**XP_020921708.1 – clathrin heavy chain 1 isoform X3, Sus scrofa**

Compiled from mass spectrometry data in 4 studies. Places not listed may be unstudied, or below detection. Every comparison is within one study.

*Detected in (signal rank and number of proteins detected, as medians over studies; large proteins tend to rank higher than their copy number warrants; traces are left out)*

* muscle satellite cells  no. 73 of 2700 (1 study)
* maxillary alveolar bone  no. 60 of 430 (1 study)
* mandibular alveolar bone  no. 64 of 400 (1 study)
* skeletal muscle (thigh)  no. 200 of 1700 (1 study)
* skeletal muscle (upper arm)  no. 210 of 1600 (1 study)
* skeletal muscle  no. 250 of 1800 (2 studies, 230 to 260)
* heart  no. 260 of 1300 (2 studies, 210 to 310)
* biceps femoris muscle  no. 280 of 910 (1 study)
* triceps brachii muscle  no. 350 of 950 (1 study)

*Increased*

* skeletal muscle of domestic pigs; DMD exon 52 deletion vs wild type, younger than 1 week: 2-fold (n=4)
* skeletal muscle of domestic pigs; DMD exon 52 deletion vs wild type, 4 months old: 6-fold (n=4)